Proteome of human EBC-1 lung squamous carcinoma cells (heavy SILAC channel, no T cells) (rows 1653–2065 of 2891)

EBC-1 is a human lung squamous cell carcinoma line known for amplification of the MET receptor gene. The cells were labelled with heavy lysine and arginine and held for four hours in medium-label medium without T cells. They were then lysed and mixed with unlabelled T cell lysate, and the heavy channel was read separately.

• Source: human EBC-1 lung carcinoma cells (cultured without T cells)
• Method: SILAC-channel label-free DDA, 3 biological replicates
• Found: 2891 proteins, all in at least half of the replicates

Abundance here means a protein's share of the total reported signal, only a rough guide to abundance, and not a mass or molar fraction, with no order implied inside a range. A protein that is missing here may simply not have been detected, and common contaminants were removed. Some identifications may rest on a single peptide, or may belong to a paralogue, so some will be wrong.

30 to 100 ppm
• ACBD3
• ACBD5
• ADGRE5
• ADRM1
• AGA
• AGPS
• AP1B1
• ARL2BP
• ATP2C1
• ATP6V1A
• BCAM
• CAV2
• CCDC51
• CMAS
• COMMD3
• COMMD9
• COX19
• CRK
• CSTF2T
• DAXX
• DCTD
• DECR1
• DPP3
• DYNC1I2
• EMC10
• ERBIN
• ERC1
• ESRP1
• FKBP10
• GART
• GSDMD
• HARS1
• HMGA2
• IDH2
• LRRC47
• MAP2K2
• MARS1
• MAT2A
• MAX
• MRPS25
• MTCH2
• NDUFB1
• NECAP2
• NIT2
• PI4K2A
• PIN1
• PPP6R1
• PRSS8
• RBM17
• RFC4
• RNASET2
• RPL6
• SAP30BP
• SDC1
• SNRPN/SNRPB
• STAM2
• SZRD1
• TAF10
• UBE2G2
• UNC119B
• UQCRQ
• ZMAT2
• ZNF207

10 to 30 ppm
• AAGAB
• ABCE1
• ACAA2
• ACOT13
• ACTR2
• AK3
• AK6
• AKR1A1
• AKT1S1
• ALDH3A2
• ALDH4A1
• ANKLE2
• AP1G1
• APOL2
• APP
• ARHGAP1
• ARID1A
• ARL8B
• ARMC10
• ARPC1B
• ASB9
• ASMTL
• ATAD1
• ATG5
• ATP5IF1
• ATP6V0A1
• ATXN7L3B
• BCL10
• BCL2L1
• BNIP1
• BORCS5
• BORCS7
• BRD4
• BSDC1
• C15orf40
• C19orf25
• C1orf52
• C6orf120
• CASP3
• CCDC134
• CCDC91
• CD47
• CD58
• CD68
• CD81
• CDCP1
• CGN
• CHMP1A
• CHMP4A
• CHORDC1
• CHTOP
• CLPP
• COASY
• COPS5
• CPOX
• CRB3
• CREG1
• CRIP1
• CROCC
• CTBS
• CTDP1
• CWC27
• DAB2
• DDX21
• DDX46
• DKK1
• DLG3
• DNAH5
• DNAJA3
• DNAJB2
• DNAJC3
• DNM1L
• DPF2
• DSP
• DYNLL1
• ECI2
• EDC3
• EEF1E1
• EHD4
• EIF1B
• EIF3H
• EIF3L
• EIF4EBP1
• ELOF1
• EMC7
• EMG1
• ENAH
• EPB41L2
• EPN2
• EPS15
• EPS15L1
• ERLIN1
• ESD
• ETF1
• EXOSC4
• EXOSC7
• FAM177A1
• FBL
• FDPS
• FNBP4
• FTH1
• FXR1
• GABPA
• GALK1
• GALNT7
• GDI1
• GEMIN2
• GET3
• GGA1
• GLA
• GLB1
• GLRX
• GOSR1
• GSR
• GSS
• 40S ribosomal protein S15a (H3BN98)
• HCCS
• HDDC3
• HDGFL3
• HIGD2A
• HLA-C
• HPF1
• HSD17B12
• HSF1
• HSPA14
• HTATIP2
• HUWE1
• IAH1
• IARS1
• IFI30
• IGF2BP2
• IKBIP
• INTS14
• IRF2BP1
• IST1
• ITGB5
• ITPR3
• KIAA0319L
• LAMC1
• LAMTOR3
• LARP4
• LARS1
• LDLR
• LPCAT1
• LPP
• LPXN
• LRIF1
• LSM12
• LSR
• MACROD1
• MALSU1
• MAN2B1
• MAPK1IP1L
• MB
• MED10
• MED29
• MED30
• MED8
• MESD
• MNAT1
• MPRIP
• MRM3
• MRPL11
• MRPL30
• MRPL38
• MRPL44
• MRPL52
• MRPL55
• MRPS16
• MSH2
• MTFR1L
• MUC4
• MXRA7
• MYH10
• NAALADL2
• NAE1
• NCBP2
• NDUFAF4
• NDUFS5
• NDUFV1
• NECTIN2
• NEDD8
• NELFB
• NEU1
• NFS1
• NGRN
• NOL8
• NRF1
• NSMCE2
• NUBP2
• NUDT1
• NUDT21
• NUP155
• NUP88
• OAS3
• OGFR
• OSBP
• OSTC
• OXCT1
• PAIP1
• PAIP2
• PAWR
• PAXX
• PCBP3
• PCYOX1
• PDCD10
• PDGFRB
• PDP1
• PDXK
• PDZD11
• PELP1
• PIR
• PITHD1
• PLCH1
• PMPCB
• POFUT1
• POLA2
• POLB
• POLD2
• POLR1G
• PPHLN1
• PPME1
• PPP2R1B
• PPP3CA
• PPP3R1
• PRKRA
• PRPF31
• PRRC1
• PSMB3
• PSMD14
• PSMD3
• PTPRK
• PTRH1
• PURA
• PURB
• PUS1
• PUS7
• PYGB
• QKI
• RAB1A
• RAB21
• RAB35
• RAD21
• RAI14
• RANBP3
• RAP2B
• RBM4B
• RBMS2
• REPS1
• RHOG
• RIMOC1
• RNF213
• RNMT
• RPE
• RPL10
• RPL13
• RPL15
• RPL19
• RPL24
• RPL26L1/RPL26
• RPL27
• RPL27A
• RPL39P5/RPL39
• RPL7A
• RPS16
• RPS26/RPS26P11
• RPS9
• RSF1
• RUFY1
• SAR1A
• SARG
• SCAMP1
• SCAMP2
• SDCBP
• SDHAF3
• SEC23B
• SEC24C
• SEC61G
• SEL1L
• SELENOF
• SERPINE1
• SF3A2
• SF3B6
• SH3BGRL
• SLC12A7
• SLC25A11
• SLC25A22
• SLMAP
• SMARCC1
• SMU1
• SNAP29
• SNRPB2
• SPAG7
• SPCS1
• SPTLC1
• SRP19
• SRPRA
• SS18
• STRN4
• STX10
• SUCLG1
• SUMF1
• SUN1
• SURF4
• SWAP70
• SYNE1
• TAF9
• TBRG4
• TCEAL3/TCEAL5/TCEAL6
• TFIP11
• TIAL1
• TIMM10B
• TM9SF2
• TMCC3
• TMEM87A
• TNC
• TOLLIP
• TPD52L1
• TRADD
• TRAFD1
• TRIAP1
• TRMT10C
• TSC22D1
• TSFM
• TSSC4
• TTC9C
• TXNDC15
• TXNDC9
• UBA3
• UBE2C
• UBE2R2
• UBE4A
• UBFD1
• UBQLN2
• UBQLN4
• UBXN4
• UFC1
• UFL1
• UPF1
• USP10
• UTRN
• VRK1
• WASH3P/WASH2P/WASHC1/…
• WASHC3
• WDR43
• XRCC1
• ZC3H4
• ZNF326
• ZNF593
• ZNF830